## Saccharomyces cerevisiae YLR361C-A – Uncharacterized protein YLR361C-A

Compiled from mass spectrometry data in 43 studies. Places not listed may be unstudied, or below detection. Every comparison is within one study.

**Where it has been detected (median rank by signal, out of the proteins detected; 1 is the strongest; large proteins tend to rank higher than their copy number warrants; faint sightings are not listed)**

- colonies — no. 740 of 2500 (1 study)
- cultured cells — no. 1500 of 3500 (37 studies, middle half 1100 to 1900)

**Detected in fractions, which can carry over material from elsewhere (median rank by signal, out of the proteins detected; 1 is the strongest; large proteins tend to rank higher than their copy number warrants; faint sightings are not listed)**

- cultured cells, vacuoles — no. 560 of 2000 (1 study)

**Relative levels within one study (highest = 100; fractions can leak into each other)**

- fractions of cultured cells: 100 kDa filter retentate 100, 50 kDa filter retentate 72, 30 kDa filter retentate 44
- fractions of cultured cells: 3,000 g pellet 100, 1,000 g pellet 82, 6,000 g pellet 81, 12,000 g pellet 72, down to cytosol 10

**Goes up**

- Saccharomyces cerevisiae cultures (total lysate); 42 °C for 30 min vs 25 °C: quantified only in 42 °C (n=3)
- haploid Saccharomyces cerevisiae cells grown in SCD medium; prior heat shock vs no heat shock, 1 h glucose starvation: 1.6-fold (n=4)

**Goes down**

- Saccharomyces cerevisiae cells; 2 h recovery vs YPE growth, wild type: 1.7-fold (n=3)

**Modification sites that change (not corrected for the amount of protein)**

- S80 phosphorylation (Q3E795): Saccharomyces cerevisiae cells grown in SD medium; 8 days of starvation vs exponential growth, both untreated: quantified only in day 8 untreated (n=3)